Proteome of human iPS cells compared with HEK293 cells, both carrying inducible KRAB-dCas9 (rows 1–447 of 1791)

Human kucg_2 induced pluripotent stem cells and HEK293 cells were compared by label-free proteomics. Both carried a doxycycline-inducible KRAB-dCas9 system for CRISPR interference. The study compared the two because stem cells and HEK293 cells turned out to differ in their dependence on ribosome-rescue and translation quality-control factors. The cell types were grown in different media, the stem cells in defined medium and HEK293 in serum-containing DMEM.

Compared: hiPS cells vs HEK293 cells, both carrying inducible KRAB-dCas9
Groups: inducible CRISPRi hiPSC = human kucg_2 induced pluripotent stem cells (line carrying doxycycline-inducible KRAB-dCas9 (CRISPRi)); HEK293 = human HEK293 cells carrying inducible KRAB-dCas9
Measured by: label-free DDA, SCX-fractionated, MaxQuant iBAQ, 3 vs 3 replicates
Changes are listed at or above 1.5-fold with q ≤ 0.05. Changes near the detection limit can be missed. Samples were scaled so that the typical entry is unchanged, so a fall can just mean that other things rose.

Of 7586 proteins tested, 995 were higher and 796 lower in “inducible CRISPRi hiPSC” than in “HEK293”.

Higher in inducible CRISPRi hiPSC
Gene	Protein name	Fold change	Replicates agreeing	q
SLC2A3/SLC2A14	Solute carrier family 2, facilitated glucose transporter member 3	1500-fold	3/3	1e-05
VSNL1	Visinin-like protein 1	610-fold	3/3	0.0003
H1-5	Histone H1.5	450-fold	3/3	0.0001
OCIAD2	OCIA domain-containing protein 2	430-fold	3/3	2e-05
PSMD5	26S proteasome non-ATPase regulatory subunit 5	410-fold	3/3	0.0002
TAGLN	Transgelin	290-fold	3/3	0.0009
LIN28A	Protein lin-28 homolog A	280-fold	3/3	1e-05
SERPINB9	Serpin B9	270-fold	3/3	0.0002
IFITM3	Interferon-induced transmembrane protein 3	270-fold	3/3	0.001
CLDN6	Claudin-6	250-fold	3/3	0.0003
THY1	Thy-1 membrane glycoprotein	230-fold	3/3	0.0005
L1TD1	LINE-1 type transposase domain-containing protein 1	220-fold	3/3	2e-05
UTF1	Undifferentiated embryonic cell transcription factor 1	190-fold	3/3	0.0004
VRTN	Vertnin	180-fold	3/3	0.0003
CALB1	Calbindin	150-fold	3/3	0.0002
TUBB3	Tubulin beta-3 chain	140-fold	3/3	0.001
CRABP1	Cellular retinoic acid-binding protein 1	130-fold	3/3	0.0001
TUBA4A	Tubulin alpha-4A chain	120-fold	3/3	0.0004
FADS2	Acyl-CoA 6-desaturase	110-fold	3/3	1e-05
TRIM71	E3 ubiquitin-protein ligase TRIM71	110-fold	3/3	0.0003
PODXL	Podocalyxin	100-fold	3/3	2e-05
VAMP8	Vesicle-associated membrane protein 8	100-fold	3/3	0.0002
CNN2	Calponin-2	100-fold	3/3	0.0002
CRMP1	Dihydropyrimidinase-related protein 1	98-fold	3/3	0.0001
GPC4	Glypican-4	95-fold	3/3	0.0008
ITGB5	Integrin beta-5	93-fold	3/3	0.003
DPPA4	Developmental pluripotency-associated protein 4	87-fold	3/3	0.002
ALPL	Alkaline phosphatase, tissue-nonspecific isozyme	76-fold	3/3	0.0008
TP53I3	Quinone oxidoreductase PIG3	74-fold	3/3	0.0005
RBPMS	RNA-binding protein with multiple splicing	71-fold	3/3	0.002
HPDL	4-hydroxyphenylpyruvate dioxygenase-like protein	70-fold	3/3	0.02
MGST1	Microsomal glutathione S-transferase 1	70-fold	3/3	5e-05
SYT1	Synaptotagmin-1	68-fold	3/3	0.001
SORBS2	Sorbin and SH3 domain-containing protein 2	66-fold	3/3	0.002
NEDD4	E3 ubiquitin-protein ligase NEDD4	61-fold	3/3	0.0009
DNMT3B	DNA (cytosine-5)-methyltransferase 3B	60-fold	3/3	1e-05
ITPR3	Inositol 1,4,5-trisphosphate-gated calcium channel ITPR3	58-fold	3/3	0.003
MYEF2	Myelin expression factor 2	56-fold	3/3	0.002
ESRP1	Epithelial splicing regulatory protein 1	54-fold	3/3	0.0004
CYP2S1	Cytochrome P450 2S1	53-fold	3/3	0.003
AP1M2	AP-1 complex subunit mu-2	53-fold	3/3	0.0004
PRODH	Proline dehydrogenase 1, mitochondrial	49-fold	3/3	0.002
ASS1	Argininosuccinate synthase	46-fold	3/3	0.01
CDH1	Cadherin-1	46-fold	3/3	0.0002
NECTIN1	Nectin-1	45-fold	3/3	0.03
COX7A2L	Cytochrome c oxidase subunit 7A2-like, mitochondrial	44-fold	3/3	0.007
RPS4Y1	Small ribosomal subunit protein eS4, Y isoform 1	42-fold	3/3	0.0004
SLC6A6	Sodium- and chloride-dependent taurine transporter	41-fold	3/3	0.0008
RAB3B	Ras-related protein Rab-3B	40-fold	3/3	0.002
LRAT	Lecithin retinol acyltransferase	39-fold	3/3	0.002
EPHA1	Ephrin type-A receptor 1	38-fold	3/3	0.001
PRXL2A	Peroxiredoxin-like 2A	38-fold	3/3	0.0009
ARRB1	Beta-arrestin-1	38-fold	3/3	0.0009
F11R	Junctional adhesion molecule A	37-fold	3/3	0.0002
AIF1L	Allograft inflammatory factor 1-like	37-fold	3/3	0.003
PYCARD	Apoptosis-associated speck-like protein containing a CARD	37-fold	3/3	0.0002
LCP1	Plastin-2	36-fold	3/3	0.005
POU5F1	POU domain, class 5, transcription factor 1	36-fold	3/3	0.0002
ZFHX3	Zinc finger homeobox protein 3	36-fold	2/2	0.02
SOX2	Transcription factor SOX-2	35-fold	3/3	0.0002
PROM1	Prominin-1	35-fold	3/3	0.007
KRT8	Keratin, type II cytoskeletal 8	34-fold	3/3	5e-05
RCOR2	REST corepressor 2	34-fold	3/3	0.003
TMSB4X	Thymosin beta-4	34-fold	3/3	1e-05
KRT19	Keratin, type I cytoskeletal 19	33-fold	3/3	0.004
TRIM22	E3 ubiquitin-protein ligase TRIM22	33-fold	3/3	0.0003
GOSR2	Golgi SNAP receptor complex member 2	32-fold	3/3	0.009
ITM2C	Integral membrane protein 2C	31-fold	3/3	0.004
TRIM25	E3 ubiquitin/ISG15 ligase TRIM25	31-fold	3/3	0.0006
ZNF532	Zinc finger protein 532	31-fold	3/3	0.002
GFPT2	Glutamine--fructose-6-phosphate aminotransferase [isomerizing] 2	31-fold	3/3	0.002
SIPA1L3	Signal-induced proliferation-associated 1-like protein 3	30-fold	3/3	0.01
COL6A2	Collagen alpha-2(VI) chain	30-fold	3/3	0.009
DUSP23	Dual specificity protein phosphatase 23	30-fold	3/3	0.004
FSTL1	Follistatin-related protein 1	29-fold	3/3	0.0004
GRB7	Growth factor receptor-bound protein 7	28-fold	3/3	0.002
KIF5C	Kinesin heavy chain isoform 5C	28-fold	3/3	0.003
GJA1	Gap junction alpha-1 protein	27-fold	3/3	0.0001
PTPRZ1	Receptor-type tyrosine-protein phosphatase zeta	27-fold	3/3	0.002
COL18A1	Collagen alpha-1(XVIII) chain	26-fold	3/3	0.004
CD9	CD9 antigen	26-fold	3/3	0.03
RBM47	RNA-binding protein 47	26-fold	3/3	0.0009
TDRP	Testis development-related protein	25-fold	3/3	0.002
ELMO1	Engulfment and cell motility protein 1	25-fold	3/3	0.007
PNPLA6	Patatin-like phospholipase domain-containing protein 6	25-fold	3/3	0.002
MICAL1	[F-actin]-monooxygenase MICAL1	25-fold	3/3	0.02
PXDN	Peroxidasin homolog	25-fold	3/3	0.001
FAM241B	Protein FAM241B	25-fold	3/3	0.003
NME4	Nucleoside diphosphate kinase, mitochondrial	24-fold	3/3	0.006
PUDP	Pseudouridine-5'-phosphatase	24-fold	3/3	0.02
ARMCX1	Armadillo repeat-containing X-linked protein 1	23-fold	3/3	0.008
RAB3D	Ras-related protein Rab-3D	23-fold	3/3	0.003
NES	Nestin	23-fold	3/3	0.001
CRABP2	Cellular retinoic acid-binding protein 2	23-fold	3/3	0.001
APOE	Apolipoprotein E	23-fold	3/3	7e-05
ZNF217	Zinc finger protein 217	22-fold	3/3	0.004
BCAM	Basal cell adhesion molecule	22-fold	3/3	0.007
GNAO1	Guanine nucleotide-binding protein G(o) subunit alpha	22-fold	3/3	0.01
SORT1	Sortilin	22-fold	3/3	0.001
FERMT1	Fermitin family homolog 1	22-fold	3/3	0.005
MFGE8	Lactadherin	21-fold	3/3	0.0005
ARAP3	Arf-GAP with Rho-GAP domain, ANK repeat and PH domain-containing protein 3	21-fold	3/3	0.008
HOOK1	Protein Hook homolog 1	21-fold	3/3	0.004
SLC29A1	Equilibrative nucleoside transporter 1	21-fold	3/3	0.0001
SFRP2	Secreted frizzled-related protein 2	20-fold	3/3	0.002
CGNL1	Cingulin-like protein 1	20-fold	3/3	0.0006
GALNT1	Polypeptide N-acetylgalactosaminyltransferase 1	20-fold	3/3	0.005
UGP2	UTP--glucose-1-phosphate uridylyltransferase	20-fold	3/3	1e-05
PIPOX	Peroxisomal sarcosine oxidase	20-fold	3/3	0.01
CDCA7L	Cell division cycle-associated 7-like protein	20-fold	3/3	0.008
PCNX3	Pecanex-like protein 3	19-fold	2/2	0.04
MSMO1	Methylsterol monooxygenase 1	19-fold	3/3	0.001
KRT18	Keratin, type I cytoskeletal 18	19-fold	3/3	0.0004
PGPEP1	Pyroglutamyl-peptidase 1	19-fold	3/3	0.004
MMP14	Matrix metalloproteinase-14	19-fold	3/3	0.001
EPHA2	Ephrin type-A receptor 2	19-fold	3/3	0.002
TLN2	Talin-2	18-fold	3/3	0.008
MMGT1	ER membrane protein complex subunit 5	18-fold	3/3	0.002
CECR2	Chromatin remodeling regulator CECR2	18-fold	3/3	0.006

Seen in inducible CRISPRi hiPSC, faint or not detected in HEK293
Symbol	Description	Replicates detected
EPCAM	Epithelial cell adhesion molecule	3/3
SPINT1	Kunitz-type protease inhibitor 1	3/3
MDK	Midkine	3/3
GPRC5B	G-protein coupled receptor family C group 5 member B	3/3
ISG15	Ubiquitin-like protein ISG15	3/3
WFDC2	WAP four-disulfide core domain protein 2	3/3
SDC4	Syndecan-4	3/3
PDPN	Podoplanin	3/3
BCL2L1	Bcl-2-like protein 1	3/3
GPX7	Glutathione peroxidase 7	3/3
PMAIP1	Phorbol-12-myristate-13-acetate-induced protein 1	3/3
TM7SF2	Delta(14)-sterol reductase TM7SF2	3/3
SLC38A5	Sodium-coupled neutral amino acid transporter 5	3/3
SRD5A3	Polyprenal reductase	3/3
GSTT2B/GSTT2	Glutathione S-transferase theta-2B	3/3
TSPAN14	Tetraspanin-14	3/3
BST2	Bone marrow stromal antigen 2	3/3
SOX15	Transcription factor SOX-15	3/3
CYB561	Transmembrane ascorbate-dependent reductase CYB561	3/3
PRSS8	Prostasin	3/3
TMEFF1	Tomoregulin-1	3/3
DPPA2	Developmental pluripotency-associated protein 2	3/3
KHDRBS2	KH domain-containing, RNA-binding, signal transduction-associated protein 2	3/3
KCNMB4	Calcium-activated potassium channel subunit beta-4	3/3
DHRS1	Dehydrogenase/reductase SDR family member 1	3/3
CRYM	Ketimine reductase mu-crystallin	3/3
EPHX3	Epoxide hydrolase 3	3/3
SPRY4	Protein sprouty homolog 4	3/3
CXCL12	Stromal cell-derived factor 1	3/3
SYT2	Synaptotagmin-2	3/3
ATP1B2	Sodium/potassium-transporting ATPase subunit beta-2	3/3
SOX3	Transcription factor SOX-3	3/3
TMEM35A	Novel acetylcholine receptor chaperone	3/3
TTC9	Tetratricopeptide repeat protein 9A	3/3
AKR1C1/AKR1C3/AKR1C2	Aldo-keto reductase family 1 member C1	3/3
SLC16A2	Monocarboxylate transporter 8	3/3
SLC20A2	Sodium-dependent phosphate transporter 2	3/3
LDHD	Probable D-lactate dehydrogenase, mitochondrial	3/3
VASH2	Tubulinyl-Tyr carboxypeptidase 2	3/3
LEFTY1/LEFTY2	Left-right determination factor 1	3/3
RSRC1	Serine/Arginine-related protein 53	3/3
CXXC5	CXXC-type zinc finger protein 5	3/3
PLXDC2	Plexin domain-containing protein 2	3/3
NTS	Neurotensin/neuromedin N	3/3
PHLDA3	Pleckstrin homology-like domain family A member 3	3/3
LDB2	LIM domain-binding protein 2	3/3
CAPN5	Calpain-5	3/3
PTPN6	Tyrosine-protein phosphatase non-receptor type 6	3/3
SOCS2	Suppressor of cytokine signaling 2	3/3
RASSF2	Ras association domain-containing protein 2	3/3
ING2	Inhibitor of growth protein 2	3/3
SATB1	DNA-binding protein SATB1	3/3
GSTM4/GSTM1	Glutathione S-transferase Mu 4	3/3
CNMD	Leukocyte cell-derived chemotaxin 1	3/3
KIRREL1	Kin of IRRE-like protein 1	3/3
JAG1	Protein jagged-1	3/3
PGGHG	Protein-glucosylgalactosylhydroxylysine glucosidase	3/3
PIF1	ATP-dependent DNA helicase PIF1	3/3
FAM221A	Protein FAM221A	3/3
PRICKLE1	Prickle-like protein 1	3/3
KCTD14	BTB/POZ domain-containing protein KCTD14	3/3
IGFBPL1	Insulin-like growth factor-binding protein-like 1	3/3
TTYH1	Protein tweety homolog 1	3/3
CAVIN3	Caveolae-associated protein 3	3/3
WNT3	Proto-oncogene Wnt-3	3/3
EFS	Embryonal Fyn-associated substrate	3/3
S100A16	Protein S100-A16	3/3
YBX2	Y-box-binding protein 2	3/3
EFEMP1	EGF-containing fibulin-like extracellular matrix protein 1	3/3
ARR3	Arrestin-C	3/3
MCF2L	Guanine nucleotide exchange factor DBS	3/3
IL17RD	Interleukin-17 receptor D	3/3
SLC16A3	Monocarboxylate transporter 4	3/3
CLDN10	Claudin-10	3/3
SH2D5	SH2 domain-containing protein 5	3/3
IRF6	Interferon regulatory factor 6	3/3
SPPL2B	Signal peptide peptidase-like 2B	3/3
PHYHIP	Phytanoyl-CoA hydroxylase-interacting protein	3/3
DTX3	Probable E3 ubiquitin-protein ligase DTX3	3/3
HID1	Protein HID1	3/3
MBP	Myelin basic protein	3/3
SLC12A7	Solute carrier family 12 member 7	3/3
GPC1	Glypican-1	3/3
ELMO3	Engulfment and cell motility protein 3	3/3
TSPYL5	Testis-specific Y-encoded-like protein 5	3/3
EEIG2	EEIG family member 2	3/3
N4BP3	NEDD4-binding protein 3	3/3
SIRPA/SIRPB1	Tyrosine-protein phosphatase non-receptor type substrate 1	3/3
JADE2	E3 ubiquitin-protein ligase Jade-2	3/3
STAP2	Signal-transducing adaptor protein 2	3/3
NGFR	Tumor necrosis factor receptor superfamily member 16	3/3
PLA2G3	Group 3 secretory phospholipase A2	3/3
MMP2	72 kDa type IV collagenase	3/3
ATP1A3	Sodium/potassium-transporting ATPase subunit alpha-3	3/3
AEBP1	Adipocyte enhancer-binding protein 1	3/3
KDF1	Keratinocyte differentiation factor 1	3/3
CADM3	Cell adhesion molecule 3	3/3
SIGIRR	Single Ig IL-1-related receptor	3/3
NTAN1	Protein N-terminal asparagine amidohydrolase	3/3
FRMD5	FERM domain-containing protein 5	3/3
CPXM1	Probable carboxypeptidase X1	3/3
FHDC1	FH2 domain-containing protein 1	3/3
ADPRH	ADP-ribosylhydrolase ARH1	3/3
OLFM2	Noelin-2	3/3
SHFL	Shiftless antiviral inhibitor of ribosomal frameshifting protein	3/3
CHST4	Carbohydrate sulfotransferase 4	3/3
CCN2	CCN family member 2	3/3
PLAU	Urokinase-type plasminogen activator	3/3
ARHGEF10L	Rho guanine nucleotide exchange factor 10-like protein	3/3
IGSF1	Immunoglobulin superfamily member 1	3/3
ADCY2	Adenylate cyclase type 2	3/3
FAM83H	Protein FAM83H	3/3
CHST7	Carbohydrate sulfotransferase 7	3/3
LARP6	La-related protein 6	3/3
BNC2	Zinc finger protein basonuclin-2	3/3
GLB1L3	Beta-galactosidase-1-like protein 3	3/3
KANK1	KN motif and ankyrin repeat domain-containing protein 1	3/3
EHD2	EH domain-containing protein 2	3/3
ANK1	Ankyrin-1	3/3
ADAMTS7	A disintegrin and metalloproteinase with thrombospondin motifs 7	3/3

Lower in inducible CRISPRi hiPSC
Gene name	Description	Fold change	Replicates agreeing	q
EBF3/EBF1	Transcription factor COE3	96-fold	2/2	0.003
NEFL	Neurofilament light polypeptide	86-fold	3/3	1e-05
CDKN2A	Cyclin-dependent kinase inhibitor 2A	80-fold	2/2	0.0002
ZC3HAV1L	Zinc finger CCCH-type antiviral protein 1-like	72-fold	3/3	0.0002
PM20D2	Xaa-Arg dipeptidase	72-fold	3/3	0.0002
NEFM	Neurofilament medium polypeptide	55-fold	3/3	7e-05
MBNL1	Muscleblind-like protein 1	55-fold	3/3	0.0009
DNAJC12	DnaJ homolog subfamily C member 12	51-fold	2/2	0.002
TP53	Cellular tumor antigen p53	50-fold	3/3	2e-05
GPD1L	Glycerol-3-phosphate dehydrogenase 1-like protein	47-fold	3/3	0.03
GSTM3	Glutathione S-transferase Mu 3	43-fold	3/3	0.02
TSPO	Translocator protein	41-fold	3/3	0.002
PRPH	Peripherin	40-fold	2/2	0.0009
CCNY	Cyclin-Y	38-fold	2/2	0.02
CA2	Carbonic anhydrase 2	38-fold	3/3	1e-05
RADX	RPA-related protein RADX	35-fold	3/3	0.009
KLF4	Krueppel-like factor 4	31-fold	3/3	0.0009
KCTD12	BTB/POZ domain-containing protein KCTD12	25-fold	3/3	5e-05
SLFN11	Schlafen family member 11	24-fold	3/3	0.0009
NYNRIN	Protein NYNRIN	22-fold	2/2	0.05
DDHD2	Triacylglycerol hydrolase DDHD2	22-fold	3/3	0.002
FPGT	Fucose-1-phosphate guanylyltransferase	22-fold	3/3	0.04
ACSL1	Long-chain-fatty-acid--CoA ligase 1	22-fold	3/3	0.002
ANKRD52	Serine/threonine-protein phosphatase 6 regulatory ankyrin repeat subunit C	21-fold	3/3	0.002
NDUFS7	NADH dehydrogenase [ubiquinone] iron-sulfur protein 7, mitochondrial	20-fold	3/3	0.03
MAPK3	Mitogen-activated protein kinase 3	20-fold	3/3	0.002
PXK	PX domain-containing protein kinase-like protein	20-fold	2/2	0.01
ZNHIT6	Box C/D snoRNA protein 1	19-fold	3/3	0.004
PDLIM3	PDZ and LIM domain protein 3	19-fold	3/3	0.007
NADK2	NAD kinase 2, mitochondrial	19-fold	3/3	0.001
YOD1	Ubiquitin thioesterase OTU1	18-fold	2/2	0.02
ABCC4	ATP-binding cassette sub-family C member 4	18-fold	3/3	0.002
UBE2D1/UBE2D4	Ubiquitin-conjugating enzyme E2 D1	18-fold	3/3	0.001
NDRG1	Protein NDRG1	18-fold	3/3	0.01
MBLAC2	Acyl-coenzyme A thioesterase MBLAC2	18-fold	3/3	0.008
CBX8	Chromobox protein homolog 8	17-fold	2/2	0.02
HPS6	BLOC-2 complex member HPS6	17-fold	3/3	0.04
NUDT19	Acyl-coenzyme A diphosphatase NUDT19	17-fold	3/3	0.001
STIM1	Stromal interaction molecule 1	16-fold	3/3	0.001
SNX30	Sorting nexin-30	16-fold	3/3	0.008
LSM11	U7 snRNA-associated Sm-like protein LSm11	16-fold	2/2	0.01
HINT3	Adenosine 5'-monophosphoramidase HINT3	16-fold	3/3	0.05
WLS	Protein wntless homolog	16-fold	2/2	0.006
NEK7	Serine/threonine-protein kinase Nek7	15-fold	3/3	0.006
CAT	Catalase	15-fold	3/3	0.0009
FGD1	FYVE, RhoGEF and PH domain-containing protein 1	15-fold	3/3	0.03
GMNN	Geminin	15-fold	3/3	0.02
WDR19	WD repeat-containing protein 19	15-fold	3/3	0.02
FKBP9	Peptidyl-prolyl cis-trans isomerase FKBP9	15-fold	3/3	0.008
TMEM65	Transmembrane protein 65	15-fold	3/3	0.002
EMP3	Epithelial membrane protein 3	15-fold	3/3	0.002
PPM1F	Protein phosphatase 1F	15-fold	3/3	0.004
PNPO	Pyridoxine-5'-phosphate oxidase	14-fold	3/3	0.002
CDK4	Cyclin-dependent kinase 4	14-fold	3/3	0.0001
GNE	Bifunctional UDP-N-acetylglucosamine 2-epimerase/N-acetylmannosamine kinase	14-fold	3/3	0.003
CDKN2C	Cyclin-dependent kinase 4 inhibitor C	14-fold	2/2	0.008
RHOB	Rho-related GTP-binding protein RhoB	14-fold	3/3	0.004
CCDC22	Coiled-coil domain-containing protein 22	14-fold	3/3	0.008
UAP1	UDP-N-acetylhexosamine pyrophosphorylase	13-fold	3/3	0.0002
CEP290	Centrosomal protein of 290 kDa	13-fold	3/3	0.02
SLC6A15	Sodium-dependent neutral amino acid transporter B(0)AT2	13-fold	3/3	0.003
ROGDI	Protein rogdi homolog	13-fold	2/2	0.03
FOXC1	Forkhead box protein C1	12-fold	2/2	0.004
IAH1	Isoamyl acetate-hydrolyzing esterase 1 homolog	12-fold	3/3	0.001
WDR35	WD repeat-containing protein 35	12-fold	3/3	0.03
RADIL	Ras-associating and dilute domain-containing protein	12-fold	3/3	0.01
EGLN1	Egl nine homolog 1	12-fold	3/3	0.009
C5orf24	UPF0461 protein C5orf24	12-fold	3/3	0.02
TIMP3	Metalloproteinase inhibitor 3	12-fold	3/3	0.004
BPNT1	3'(2'),5'-bisphosphate nucleotidase 1	12-fold	3/3	0.0004
TXNRD2	Thioredoxin reductase 2, mitochondrial	12-fold	3/3	0.007
THEM4	Acyl-coenzyme A thioesterase THEM4	12-fold	2/2	0.02
PHAF1	Phagosome assembly factor 1	12-fold	3/3	0.02
ZNF768	Zinc finger protein 768	12-fold	3/3	0.004
TAGLN2	Transgelin-2	12-fold	3/3	1e-05
PDCD4	Programmed cell death protein 4	11-fold	3/3	0.0008
FAIM	Fas apoptotic inhibitory molecule 1	11-fold	3/3	0.0002
IRAK1	Interleukin-1 receptor-associated kinase 1	11-fold	3/3	0.02
RPAP2	Putative RNA polymerase II subunit B1 CTD phosphatase RPAP2	11-fold	3/3	0.007
FBXL3	F-box/LRR-repeat protein 3	11-fold	2/2	0.03
MAPK12	Mitogen-activated protein kinase 12	11-fold	3/3	0.01
NSL1	Kinetochore-associated protein NSL1 homolog	11-fold	3/3	0.02
H1-1	Histone H1.1	11-fold	3/3	0.0004
TUSC1	Tumor suppressor candidate gene 1 protein	11-fold	2/2	0.007
AKAP11	A-kinase anchor protein 11	11-fold	2/2	0.02
EPS8	Epidermal growth factor receptor kinase substrate 8	11-fold	3/3	0.04
NR2F2	COUP transcription factor 2	11-fold	3/3	0.05
CASP7	Caspase-7	11-fold	3/3	0.007
HEATR5B	HEAT repeat-containing protein 5B	11-fold	3/3	0.005
MYBL2	Myb-related protein B	11-fold	3/3	0.03
TRPS1	Zinc finger transcription factor Trps1	10-fold	2/2	0.03
LYRM2	LYR motif-containing protein 2	10-fold	3/3	0.01
KIFAP3	Kinesin-associated protein 3	10-fold	3/3	0.008
ABCD1	ATP-binding cassette sub-family D member 1	10-fold	2/2	0.02
DUS3L	tRNA-dihydrouridine(47) synthase [NAD(P)(+)]-like	9.9-fold	3/3	0.002
BCS1L	Mitochondrial chaperone BCS1	9.9-fold	3/3	0.001
SULT1A4/SULT1A3	Sulfotransferase 1A4	9.9-fold	3/3	0.005
SMAP2	Stromal membrane-associated protein 2	9.8-fold	3/3	0.001
ZBTB24	Zinc finger and BTB domain-containing protein 24	9.7-fold	3/3	0.03
GSTM2	Glutathione S-transferase Mu 2	9.7-fold	3/3	0.003
P4HA2	Prolyl 4-hydroxylase subunit alpha-2	9.7-fold	3/3	0.002
SULT1A1/SULT1A2	Sulfotransferase 1A1	9.6-fold	2/2	0.03
OSBPL6	Oxysterol-binding protein-related protein 6	9.5-fold	3/3	0.02
RELA	Transcription factor p65	9.4-fold	3/3	0.002
SMPDL3A	Cyclic GMP-AMP phosphodiesterase SMPDL3A	9.4-fold	2/2	0.02
PPP3CC	Serine/threonine-protein phosphatase 2B catalytic subunit gamma isoform	9.3-fold	3/3	0.02
BCOR	BCL-6 corepressor	9.2-fold	3/3	0.02
HDDC3	Guanosine-3',5'-bis(diphosphate) 3'-pyrophosphohydrolase MESH1	9-fold	3/3	0.003
TMED8	Protein TMED8	9-fold	3/3	0.007
ARL2BP	ADP-ribosylation factor-like protein 2-binding protein	9-fold	3/3	0.01
GRK6	G protein-coupled receptor kinase 6	8.8-fold	3/3	0.03
CD55	Complement decay-accelerating factor	8.8-fold	3/3	0.003
C15orf40	UPF0235 protein C15orf40	8.6-fold	3/3	0.01
LRCH2	Leucine-rich repeat and calponin homology domain-containing protein 2	8.6-fold	3/3	0.02
ZYG11B	Protein zyg-11 homolog B	8.6-fold	3/3	0.008
EEF1AKMT1	EEF1A lysine methyltransferase 1	8.5-fold	3/3	0.02
ERBIN	Erbin	8.4-fold	3/3	0.02
TTL	Tubulin--tyrosine ligase	8.4-fold	3/3	0.004
CERS1	Ceramide synthase 1	8.3-fold	3/3	0.01

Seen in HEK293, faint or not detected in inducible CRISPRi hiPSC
Gene name	Protein	Replicates detected
CHCHD2/CHCHD2P9	Coiled-coil-helix-coiled-coil-helix domain-containing protein 2	3/3
CFAP100	Cilia- and flagella-associated protein 100	3/3
MTURN	Maturin	3/3
JUN	Transcription factor Jun	3/3
BLOC1S6	Biogenesis of lysosome-related organelles complex 1 subunit 6	3/3
PPP1R14C	Protein phosphatase 1 regulatory subunit 14C	3/3
YAF2	YY1-associated factor 2	3/3
PCGF1	Polycomb group RING finger protein 1	3/3
CCNDBP1	Cyclin-D1-binding protein 1	3/3
NFKBIA	NF-kappa-B inhibitor alpha	3/3
CCN3	CCN family member 3	3/3
C1orf53	Uncharacterized protein C1orf53	3/3
CRTC3	CREB-regulated transcription coactivator 3	3/3
ZNF703	Zinc finger protein 703	3/3
H7C0C1	ATP synthase peripheral stalk subunit OSCP, mitochondrial	3/3
HLA-DPA1	HLA class II histocompatibility antigen, DP alpha 1 chain	3/3
RFXAP	Regulatory factor X-associated protein	3/3
TSPAN15	Tetraspanin-15	3/3
GPATCH11	G patch domain-containing protein 11	3/3
KLF8	Krueppel-like factor 8	3/3
RAD9A	Cell cycle checkpoint control protein RAD9A	3/3
mCherry		3/3
GATA6	Transcription factor GATA-6	3/3
ATF3	Cyclic AMP-dependent transcription factor ATF-3	3/3
PHC3	Polyhomeotic-like protein 3	3/3
MED26	Mediator of RNA polymerase II transcription subunit 26	3/3
HSD17B8	(3R)-3-hydroxyacyl-CoA dehydrogenase	3/3
SLC15A4	Solute carrier family 15 member 4	3/3
CAMKK1	Calcium/calmodulin-dependent protein kinase kinase 1	3/3
INPP1	Inositol polyphosphate 1-phosphatase	3/3
GATA4	Transcription factor GATA-4	3/3
MSRB3	Methionine-R-sulfoxide reductase B3	3/3
FAM204A	Protein FAM204A	3/3
KLHL41	Kelch-like protein 41	3/3
MEF2D	Myocyte-specific enhancer factor 2D	3/3
MXRA8	Matrix remodeling-associated protein 8	3/3
HABP4	Intracellular hyaluronan-binding protein 4	3/3
HOXD13	Homeobox protein Hox-D13	3/3
ADIPOR1	Adiponectin receptor protein 1	3/3
CCDC102A	Coiled-coil domain-containing protein 102A	3/3
BCHE	Cholinesterase	3/3
HEY1	Hairy/enhancer-of-split related with YRPW motif protein 1	3/3
MANEAL	Glycoprotein endo-alpha-1,2-mannosidase-like protein	3/3
LEF1	Lymphoid enhancer-binding factor 1	3/3
NR2F1	COUP transcription factor 1	3/3
ATXN1L	Ataxin-1-like	3/3
PCGF5	Polycomb group RING finger protein 5	3/3
LPGAT1	Acyl-CoA:lysophosphatidylglycerol acyltransferase 1	3/3
SH3GL3	Endophilin-A3	3/3
ISL2	Insulin gene enhancer protein ISL-2	3/3
ENPEP	Glutamyl aminopeptidase	3/3
IKZF5	Zinc finger protein Pegasus	3/3
SUMF1	Formylglycine-generating enzyme	3/3
IFT57	Intraflagellar transport protein 57 homolog	3/3
ADIPOR2	Adiponectin receptor protein 2	3/3
HOXB9	Homeobox protein Hox-B9	3/3
WIPF1	WAS/WASL-interacting protein family member 1	3/3
CHSY3	Chondroitin sulfate synthase 3	3/3
C2CD2L	Phospholipid transfer protein C2CD2L	3/3
LGR4	Leucine-rich repeat-containing G-protein coupled receptor 4	3/3
MIGA1	Mitoguardin 1	3/3
MBOAT2	Membrane-bound glycerophospholipid O-acyltransferase 2	3/3
ZNF70	Zinc finger protein 70	3/3
ZZZ3	ZZ-type zinc finger-containing protein 3	3/3
MOXD1	DBH-like monooxygenase protein 1	3/3
FBXL8	F-box/LRR-repeat protein 8	3/3
DEPDC1	DEP domain-containing protein 1A	3/3
FOXG1	Forkhead box protein G1	3/3
SH3PXD2A	SH3 and PX domain-containing protein 2A	3/3
HS6ST2	Heparan-sulfate 6-O-sulfotransferase 2	3/3
DTX3L	E3 ubiquitin-protein ligase DTX3L	3/3
PLXNA2	Plexin-A2	3/3
COBLL1	Cordon-bleu protein-like 1	3/3
HCFC2	Host cell factor 2	3/3
DMWD	Dystrophia myotonica WD repeat-containing protein	3/3
PRAME	Melanoma antigen preferentially expressed in tumors	3/3
EPC2	Enhancer of polycomb homolog 2	3/3
SPAG1	Sperm-associated antigen 1	3/3
SH3RF3	E3 ubiquitin-protein ligase SH3RF3	3/3
DENND2B	DENN domain-containing protein 2B	3/3
LIFR	Leukemia inhibitory factor receptor	3/3
CENPL	Centromere protein L	3/3
ADCY3	Adenylate cyclase type 3	3/3
JCAD	Junctional cadherin 5-associated protein	3/3
FAM184A	Protein FAM184A	3/3
CRAMP1	Protein cramped-like	3/3
SCAPER	S phase cyclin A-associated protein in the endoplasmic reticulum	3/3
NPHP3	Nephrocystin-3	3/3
RGPD6	RANBP2 like and GRIP domain containing 6	3/3

Proteins higher in the stem cells include pluripotency markers such as LIN28A, L1TD1, UTF1, DPPA4, podocalyxin, alkaline phosphatase and EpCAM. Proteins higher in HEK293 include the neurofilaments NEFL and NEFM and peripherin, which fits the known neuronal-like character of this line. p53 and p16 (CDKN2A) are also higher in HEK293, as expected for a line transformed with adenoviral genes that bind p53 and inactivate the retinoblastoma pathway.